== PGK1 – Phosphoglycerate kinase 1 in Sus scrofa [Q7SIB7] ==

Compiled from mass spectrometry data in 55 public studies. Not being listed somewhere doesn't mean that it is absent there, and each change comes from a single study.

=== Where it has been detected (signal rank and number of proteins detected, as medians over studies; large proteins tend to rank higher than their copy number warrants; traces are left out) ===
- peripheral blood mononuclear cells | #14 of 2800 (1 study)
- left atrium | #19 of 5200 (1 study)
- kidney | #18 of 3300 (1 study)
- pancreatic ductal organoids | #37 of 8300 (1 study)
- right atrium | #32 of 5200 (1 study)
- fermented sausage (Sus scrofa with Lactococcus lactis) | #22 of 1900 (1 study)
- left ventricle | #36 of 5000 (1 study)
- cerebral cortex | #40 of 4600 (1 study)
- IPEC-J2 cells | #27 of 2000 (1 study)
- right ventricle | #43 of 5000 (1 study)
- caudate nucleus | #46 of 5100 (1 study)
- IPEC-J2 cells (Sus scrofa with Salmonella enterica) | #30 of 2100 (1 study)
- adenohypophysis | #43 of 2600 (1 study)
- skeletal muscle | #36 of 1800 (4 studies, 30 to 53)
- airway leukocytes | #46 of 2400 (1 study)
- biceps femoris muscle | #30 of 910 (1 study)
- triceps brachii muscle | #31 of 950 (1 study)
- longissimus dorsi muscle | #72 of 5100 (1 study)
- lung | #66 of 4200 (2 studies, 59 to 73)
- skeletal muscle (thigh) | #43 of 1700 (1 study)
- distal colon | #59 of 3200 (1 study)
- granulosa cells | #64 of 3700 (2 studies, 48 to 79)
- skeletal muscle (upper arm) | #46 of 1600 (1 study)
- duodenum | #80 of 3500 (1 study)
- anterior pituitary cells | #110 of 6400 (1 study)
- jejunum | #53 of 1300 (1 study)
- skeletal muscle | #41 of 780 (1 study)
- lung lower lobe | #83 of 3200 (1 study)
- jejunum (Sus scrofa domesticus with Porcine epidemic diarrhea virus) | #55 of 1300 (1 study)
- lung upper lobe | #86 of 2900 (1 study)
- pancreas | #130 of 6500 (2 studies, 110 to 150)
- liver | #100 of 3700 (2 studies, 92 to 110)
- proximal colon | #98 of 3500 (1 study)
- heart left ventricle | #82 of 2400 (2 studies, 74 to 91)
- Sertoli cells | #13 of 59 (1 study)
- stomach pylorus | #96 of 3000 (1 study)
- retina | #44 of 610 (3 studies, 39 to 48)
- endometrium | #130 of 5100 (1 study)
- jejunum | #110 of 3500 (1 study)
- articular cartilage | #44 of 520 (1 study)
- vocal fold | #85 of 1600 (1 study)
- breast | #100 of 2200 (1 study)
- lung | #160 of 4600 (1 study)
- ileum | #130 of 3300 (1 study)
- artery | #120 of 2100 (1 study)
- heart | #100 of 1400 (1 study)
- heart | #120 of 1700 (3 studies, 53 to 130)
- stomach fundus | #160 of 2400 (1 study)
- mandibular alveolar bone | #66 of 400 (1 study)
- muscle satellite cells | #170 of 2700 (1 study)
- bladder urothelium | #76 of 490 (1 study)
- small intestine submucosa | #140 of 1300 (1 study)
- maxillary alveolar bone | #83 of 430 (1 study)
- liver | #160 of 1500 (1 study)
- cecum | #300 of 3500 (1 study)
- blood plasma | #240 of 1000 (1 study)
- cerebrospinal fluid | #220 of 740 (1 study)
- glomerulus | #380 of 1400 (1 study)
- sperm | #440 of 1500 (2 studies, 400 to 490)
- sperm | #660 of 1700 (1 study)

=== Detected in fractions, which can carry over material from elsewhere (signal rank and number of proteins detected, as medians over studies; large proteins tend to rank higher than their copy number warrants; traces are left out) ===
- kidney, cytosol | #19 of 1600 (1 study)
- gastric parietal cells, stimulation-associated vesicles | #81 of 2400 (1 study)
- gastric parietal cells, tubulovesicles | #81 of 2400 (1 study)
- liver, cytosol | #74 of 1300 (1 study)
- seminal plasma, extracellular vesicles | #100 of 1500 (4 studies, 81 to 260)
- meat exudate, peptides below 10 kDa | #27 of 99 (1 study)
- artery, decellularized extracellular matrix | #140 of 2400 (1 study)
- liver, microsomes | #270 of 1800 (1 study)
- liver, microsomes | #320 of 1600 (1 study)

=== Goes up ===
- abdominal sepsis with early APRV vs sham laparotomy — blood plasma of female Yorkshire pigs depleted of abundant proteins, 36 h into the experiment — 1.6× (n=4)
- antioxidant supplementation vs none, both on mycotoxin-contaminated diet — cytosolic fraction of kidney from weaned piglets — 1.8× (n=4)
- 6 months vs 0 months old, large-body Lijiang pigs — longissimus dorsi muscle of large-body Lijiang pigs — 11× (n=3)
- 6 months vs 0 months old, small-body Lijiang pigs — longissimus dorsi muscle of small-body Lijiang pigs — 9× (n=3)
- storage at -2 C for 25 days vs fresh — exudate from pork longissimus lumborum muscle, peptides below 10 kDa — 17× (n=3)
- storage at 4 C for 15 days vs fresh — exudate from pork longissimus lumborum muscle, peptides below 10 kDa — 7.9× (n=3)

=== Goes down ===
- DMD exon 52 deletion vs wild type, younger than 1 week — skeletal muscle of domestic pigs — 2.4× (n=4)
- DMD exon 52 deletion vs wild type, 4 months old — skeletal muscle of domestic pigs — 1.7× (n=4)
- Duchenne muscular dystrophy model (DMD exon 52 deletion) vs wild type — skeletal muscle (tibialis cranialis) of 3.5-month-old pigs — 2.8× (n=3)